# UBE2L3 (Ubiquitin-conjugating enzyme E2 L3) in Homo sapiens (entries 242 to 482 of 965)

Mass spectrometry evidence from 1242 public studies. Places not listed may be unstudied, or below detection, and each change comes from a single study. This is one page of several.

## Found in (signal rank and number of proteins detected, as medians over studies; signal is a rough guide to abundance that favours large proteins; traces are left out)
pelvis  #670 of 5400 (1 study)
CD34+ hematopoietic stem/progenitor cells  #760 of 7000 (1 study)
monocytes  #500 of 3000 (3 studies, 410 to 620)
SUIT-2 cells  #460 of 2500 (1 study)
A549 cells  #730 of 6300 (24 studies, middle half 580 to 1200)
conventional CD4+ T cells  #500 of 3000 (1 study)
SK-MEL-28 cells  #770 of 7000 (2 studies, 740 to 810)
SK-OV-3 cells  #580 of 3900 (2 studies, 340 to 810)
LS180 cells  #960 of 11000 (1 study)
bronchoalveolar lavage fluid  #400 of 1900 (4 studies, 240 to 980)
induced pluripotent stem cells  #750 of 6400 (18 studies, middle half 560 to 1100)
monocyte-derived dendritic cells  #430 of 2100 (1 study)
HEK293A cells  #620 of 4400 (1 study)
Flp-In 293 cells  #820 of 7700 (1 study)
JHOC-5 cells  #780 of 6900 (2 studies, 750 to 810)
Caki-2 cells  #430 of 2100 (2 studies, 420 to 440)
keratinocytes  #600 of 4100 (4 studies, 420 to 1000)
mammary xenograft tumor (Homo sapiens with Mus musculus)  #850 of 8100 (1 study)
Huh7 cells  #790 of 7000 (12 studies, middle half 570 to 1500)
A549-ACE2 cells (Homo sapiens with Severe acute respiratory syndrome coronavirus 2)  #720 of 5700 (2 studies, 430 to 1000)
TT cells  #860 of 8100 (1 study)
endometrium  #600 of 4000 (1 study)
OE33 cells  #580 of 3700 (1 study)
A375 cells  #720 of 5600 (12 studies, middle half 580 to 1100)
HLE-B3 cells  #660 of 4600 (1 study)
SK-MEL-2 cells  #780 of 6600 (1 study)
monocyte-derived macrophages  #680 of 5000 (6 studies, 370 to 1900)
bone marrow  #600 of 3800 (2 studies, 410 to 780)
thymus  #540 of 3100 (1 study)
cerebral organoids  #780 of 6500 (6 studies, 500 to 1300)
IMR-32 cells  #550 of 3200 (1 study)
OPM-2 cells  #880 of 8100 (1 study)
NCI-H1650 cells  #570 of 3300 (1 study)
KM12 cells  #810 of 6700 (1 study)
bone marrow leukemic blasts  #460 of 2200 (1 study)
blood  #310 of 950 (3 studies, 210 to 530)
ovarian tumor  #860 of 7300 (3 studies, 560 to 1600)
Purkinje cells  #580 of 3400 (1 study)
Huh1 cells  #770 of 5900 (2 studies, 450 to 1100)
NT2-D1 cells  #700 of 4800 (1 study)
MDA-MB-468 cells  #790 of 6200 (4 studies, 490 to 910)
A549 cells (Homo sapiens with Severe acute respiratory syndrome coronavirus 2)  #600 of 3600 (3 studies, 310 to 2500)
peripheral blood mononuclear cells  #730 of 5200 (3 studies, 590 to 1300)
iPS cells  #590 of 3400 (5 studies, 140 to 790)
EA.hy926 cells  #900 of 7900 (2 studies, 460 to 1300)
HBEC3-KT cells  #690 of 4600 (1 study)
CD34+ bone marrow cells  #650 of 4100 (1 study)
stratum corneum  #610 of 3500 (1 study)
subcutaneous adipose tissue  #640 of 3900 (3 studies, 350 to 690)
left ventricle  #730 of 5000 (5 studies, 380 to 1400)
SW480 and SW620 cells  #620 of 3700 (1 study)
PC-3 cells  #780 of 5800 (8 studies, middle half 610 to 1100)
NIH:OVCAR-3 cells  #720 of 4900 (1 study)
786-O cells  #450 of 1900 (2 studies, 410 to 480)
A549-ACE2 cells  #780 of 5700 (2 studies, 440 to 1100)
buccal epithelial cells  #220 of 440 (1 study)
enteroids  #820 of 6300 (1 study)
NCI-H1975 cells  #570 of 3000 (1 study)
SUP-T1 cells  #540 of 2700 (2 studies, 270 to 810)
SW480 cells  #820 of 6100 (8 studies, middle half 690 to 1700)
peripheral blood leukocytes  #670 of 4100 (1 study)
HCC827 cells  #700 of 4500 (2 studies, 370 to 1000)
N/TERT keratinocytes  #720 of 4700 (1 study)
Huh7 cells (Homo sapiens with Zika virus)  #450 of 1800 (1 study)
CD8+ CAR-T cells  #840 of 6400 (1 study)
MCF-7 cells  #730 of 4800 (28 studies, middle half 550 to 1400)
BxPC-3 cells  #610 of 3300 (3 studies, 610 to 700)
iPSC-derived macrophages  #770 of 5300 (3 studies, 490 to 1900)
LP-1 cells  #960 of 8100 (1 study)
CD3+ T cells  #590 of 3100 (1 study)
temporal lobe  #660 of 3800 (1 study)
SNU-423 cells  #870 of 6600 (1 study)
KARPAS-45 cells  #620 of 3400 (1 study)
OCI cells  #580 of 2900 (1 study)
dermal fibroblasts  #790 of 5300 (10 studies, middle half 640 to 1100)
THP-1 cells (Homo sapiens with Mycobacterium marinum)  #600 of 3100 (1 study)
AsPC-1 cells  #680 of 4000 (3 studies, 350 to 870)
A549 cells (Homo sapiens with Influenza A virus)  #910 of 7100 (4 studies, 500 to 2700)
SK-BR-3 cells  #810 of 5700 (2 studies, 280 to 1300)
LOUCY cells  #660 of 3600 (1 study)
skeletal muscle interstitial fluid  #210 of 380 (1 study)
AML blasts  #830 of 5800 (2 studies, 810 to 850)
coronary artery smooth muscle cells  #650 of 3600 (2 studies, 480 to 830)
ALL-SIL cells  #630 of 3300 (1 study)
pancreatic cancer cell lines  #650 of 3500 (1 study)
WPMY-1 cells  #610 of 3100 (1 study)
adrenal gland  #880 of 6300 (3 studies, 690 to 1100)
THP-1 macrophages  #770 of 4800 (9 studies, middle half 470 to 810)
tumor pericytes  #830 of 5600 (1 study)
melanoma  #960 of 7300 (3 studies, 650 to 1300)
left atrium  #810 of 5300 (1 study)
RD cells  #980 of 7700 (2 studies, 690 to 1300)
infrarenal aorta  #540 of 2300 (1 study)
HPDE cells  #560 of 2500 (1 study)
T24 cells  #740 of 4400 (4 studies, 520 to 1000)
OECM-1 cells  #920 of 6700 (1 study)
ACH-3P cells  #570 of 2600 (1 study)
C1R cells  #540 of 2200 (1 study)
tumor-associated macrophages  #770 of 4700 (2 studies, 690 to 860)
medulla oblongata  #620 of 2900 (1 study)
pancreatic duct-like organoids  #820 of 5200 (2 studies, 620 to 1000)
Kasumi-1 cells  #820 of 5000 (2 studies, 600 to 1000)
IGROV1 cells  #830 of 5200 (1 study)
ocular surface  #460 of 1600 (1 study)
myoblasts  #600 of 2700 (2 studies, 530 to 660)
BJ fibroblasts  #580 of 2500 (1 study)
hTERT-BJ-5ta fibroblasts  #560 of 2300 (1 study)
peripheral blood leukemia cells  #880 of 5600 (3 studies, 790 to 1100)
GAMG cells  #980 of 7000 (2 studies, 320 to 1600)
adipocytes  #720 of 3700 (2 studies, 640 to 800)
H4 neuroglioma cells  #700 of 3500 (1 study)
lung  #680 of 3200 (10 studies, middle half 570 to 1200)
neuroblastoma cells  #410 of 1200 (2 studies, 320 to 500)
A-498 cells  #690 of 3300 (1 study)
UMRC-2 cells  #590 of 2400 (1 study)
pancreatic cancer cells  #950 of 6300 (3 studies, 360 to 1600)
retina  #770 of 4100 (2 studies, 590 to 950)
RKO cells  #830 of 4700 (8 studies, middle half 620 to 1200)
SUM159PT cells  #900 of 5600 (5 studies, 530 to 1500)
DLD-1 cells  #980 of 6600 (5 studies, 390 to 1300)
skull  #790 of 4200 (2 studies, 760 to 820)
LX-2 cells  #1000 of 7300 (2 studies, 800 to 1300)
olfactory neuroepithelial cells  #660 of 2900 (1 study)
brain  #870 of 5100 (3 studies, 680 to 1500)
frontal cortex  #760 of 3900 (4 studies, 620 to 990)
surgical drain fluid  #500 of 1700 (1 study)
neutrophils  #650 of 2800 (4 studies, 520 to 940)
prefrontal cortex  #490 of 1600 (3 studies, 72 to 1600)
Mast97 cells  #1100 of 8700 (1 study)
exocrine pancreas  #930 of 5800 (2 studies, 650 to 1200)
appendix  #550 of 2000 (1 study)
duodenum  #420 of 1200 (1 study)
Hs 766T cells  #640 of 2700 (1 study)
glomerulus  #670 of 2900 (2 studies, 340 to 990)
skeletal muscle  #570 of 2100 (15 studies, middle half 450 to 720)
organotypic epidermis  #1000 of 6700 (1 study)
HFFF-TERT fibroblasts (Homo sapiens with human cytomegalovirus)  #950 of 5800 (1 study)
occipital cortex  #770 of 3800 (1 study)
iPSC-derived cardiac cells  #1000 of 6800 (1 study)
T-REx-293 cells  #1100 of 7100 (2 studies, 670 to 1400)
skeletal muscle fibers  #570 of 2100 (6 studies, 360 to 970)
NCI-H838 cells  #700 of 3100 (1 study)
colorectal adenoma  #900 of 5200 (2 studies, 820 to 990)
iPSC-derived microglia  #1000 of 6500 (3 studies, 550 to 1300)
colorectal tumor  #860 of 4700 (4 studies, 790 to 1300)
lung tumor  #870 of 4700 (3 studies, 600 to 1100)
A549 cells (Homo sapiens with Influenza B virus)  #920 of 5300 (1 study)
semen  #450 of 1300 (2 studies, 370 to 520)
HSB-2 cells  #730 of 3300 (1 study)
podocytes  #620 of 2400 (1 study)
Calu-3 cells (Homo sapiens with Severe acute respiratory syndrome coronavirus 2)  #1100 of 7400 (4 studies, 190 to 1800)
SCaBER cells  #930 of 5400 (1 study)
iPSC-derived astrocytes  #1000 of 6800 (4 studies, 880 to 2200)
patient-derived glioblastoma cells  #810 of 4100 (1 study)
low-density neutrophils  #730 of 3200 (1 study)
luminal progenitor cells  #980 of 5800 (1 study)
inner foreskin  #310 of 580 (1 study)
mesangial cells  #1100 of 6800 (1 study)
interventricular septum  #950 of 5400 (1 study)
MAST109 cells  #1200 of 8700 (1 study)
OMM2.3 cells  #740 of 3300 (1 study)
substantia nigra  #900 of 4800 (3 studies, 660 to 1800)
NB1 cells  #1200 of 8300 (2 studies, 730 to 1600)
ERα-CALUX cells  #900 of 4700 (1 study)
lens  #390 of 880 (2 studies, 210 to 560)
H1792 cells  #700 of 2900 (1 study)
CCRF-CEM cells  #790 of 3600 (1 study)
H1688 cells  #610 of 2200 (1 study)
Huh7 cells (Homo sapiens with MERS coronavirus)  #1100 of 6900 (1 study)
uterine fluid  #650 of 2400 (1 study)
QH cells  #780 of 3500 (1 study)
pheochromocytoma cells  #800 of 3600 (1 study)
white matter  #960 of 5200 (2 studies, 840 to 1100)
anterior lens capsule  #990 of 5500 (1 study)
SKOV3-IP1 cells  #1100 of 6300 (1 study)
Hep3B2.1-7 cells  #1100 of 6600 (1 study)
ACHN cells  #790 of 3400 (1 study)
cartilage chondrocytes  #750 of 3100 (1 study)
Capan-2 cells  #820 of 3700 (2 studies, 690 to 940)
P12-ICHIKAWA cells  #780 of 3300 (1 study)
MOLT-16 cells  #780 of 3400 (1 study)
middle temporal gyrus  #770 of 3200 (1 study)
high-grade glioma  #790 of 3500 (2 studies, 490 to 1100)
T47D cells  #880 of 4300 (8 studies, middle half 590 to 1100)
naive B cells  #780 of 3300 (2 studies, 730 to 820)
SGBS preadipocytes  #690 of 2600 (1 study)
sensorimotor cortex  #770 of 3200 (1 study)
LNCaP cells  #1100 of 6000 (7 studies, 530 to 1500)
GP2d cells  #1100 of 6200 (1 study)
articular chondrocytes  #1200 of 7200 (1 study)
BT-474 cells  #1000 of 5800 (4 studies, 750 to 1600)
RPTEC/TERT1 cells  #790 of 3300 (2 studies, 720 to 860)
HPAF-II cells  #850 of 3800 (2 studies, 780 to 920)
tear fluid and conjunctival cells  #450 of 1100 (1 study)
triple-negative breast cancer cells  #650 of 2300 (1 study)
colon  #910 of 4400 (7 studies, 460 to 2800)
cultured cancer cells  #1300 of 8300 (1 study)
TIG-3 cells  #1100 of 6700 (1 study)
NCI-H23 cells  #1000 of 5400 (2 studies, 870 to 1200)
H9 embryonic stem cells  #940 of 4600 (1 study)
liver sinusoidal endothelial cells  #1200 of 6800 (1 study)
mural thrombus  #580 of 1700 (1 study)
trophoblast stem cells  #920 of 4400 (1 study)
KCNR cells  #1300 of 8700 (1 study)
skeletal muscle myotubes  #820 of 3400 (2 studies, 480 to 1200)
T-ALL cells  #1200 of 7500 (1 study)
Burkitt lymphoma tumor  #980 of 4900 (1 study)
myocardium  #750 of 2800 (1 study)
2102Ep cells  #800 of 3200 (1 study)
sputum  #530 of 1400 (2 studies, 330 to 740)
Ewing sarcoma xenograft tumors (Homo sapiens with Mus musculus)  #1100 of 5600 (1 study)
pancreatic stellate cells  #920 of 4200 (1 study)
glioblastoma cells  #990 of 4800 (6 studies, 800 to 1300)
PEER cells  #830 of 3400 (1 study)
SNU-C5 cells (Homo sapiens with Escherichia coli)  #1400 of 9100 (1 study)
foreskin fibroblasts  #780 of 3000 (1 study)
MDA-MB-231 cells  #1000 of 5000 (26 studies, middle half 740 to 1100)
SK-N-SH cells (Homo sapiens with Japanese encephalitis virus)  #820 of 3200 (1 study)
SNU-C5 cells  #1300 of 8000 (1 study)
CFPAC-1 cells  #690 of 2300 (1 study)
blood neutrophils  #900 of 3800 (9 studies, middle half 680 to 1000)
SK-N-SH cells  #830 of 3300 (1 study)
endothelial cells  #960 of 4300 (1 study)
SK-N-SH cells (Homo sapiens with West Nile virus)  #820 of 3200 (1 study)
right ventricle myocardium  #750 of 2600 (1 study)
glioma stem cells  #1400 of 8500 (2 studies, 1000 to 1700)
kidney tubular epithelial cells  #1400 of 9200 (1 study)
OCI-Ly1 cells  #1300 of 7900 (1 study)
Hs 578T cells  #1100 of 5600 (2 studies, 770 to 1400)
A549 cells (Homo sapiens with Simian adenovirus Y25 with Severe acute respiratory syndrome coronavirus 2)  #1200 of 6400 (1 study)
ES-2 cells  #1000 of 4800 (1 study)
visceral adipose tissue  #710 of 2300 (1 study)
CD8+ T cells  #770 of 2600 (3 studies, 370 to 980)
KURAMOCHI cells  #1100 of 5100 (1 study)
H4 cells  #1100 of 5100 (1 study)
breast  #980 of 4200 (4 studies, 420 to 2800)
fibroblasts (Homo sapiens with Murine respirovirus)  #1300 of 7300 (1 study)
HaCaT cells  #670 of 2000 (8 studies, middle half 550 to 1400)
cerebellum  #900 of 3500 (4 studies, 390 to 1300)
umbilical cord blood  #710 of 2200 (1 study)
skin fibroblasts  #940 of 3800 (7 studies, 610 to 3500)